**Streptomyces coelicolor SCO5390 – putative alkanal monooxygenase (luciferase)**

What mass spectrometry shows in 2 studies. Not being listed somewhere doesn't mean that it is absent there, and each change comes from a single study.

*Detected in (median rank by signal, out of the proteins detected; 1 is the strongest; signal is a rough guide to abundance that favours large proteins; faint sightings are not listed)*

cultured cells [rank 1100 of 1700 (1 study)]

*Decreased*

41 h vs 29 h after inoculation (after vs before phosphate depletion), in mycelium of Streptomyces coelicolor M145 from batch fermentations: 2.5x (n=3)
65 h vs 33 h after inoculation (after vs before phosphate depletion), in mycelium of Streptomyces coelicolor M1152 from batch fermentations: 1.8x (n=3)
M1152 vs M145 at 33 h after inoculation, in mycelium of Streptomyces coelicolor M1152 from batch fermentations vs mycelium of Streptomyces coelicolor M145 from batch fermentations: 1.8x (n=3)
strain 8H1B vs wild type, in Streptomyces coelicolor colonies grown on SFM agar: 1.6x (n=3)
strain 9H1A vs wild type, in Streptomyces coelicolor colonies grown on SFM agar: quantified only in Wild type (n=3)
strain 9H1B vs wild type, in Streptomyces coelicolor colonies grown on SFM agar: 1.5x (n=3)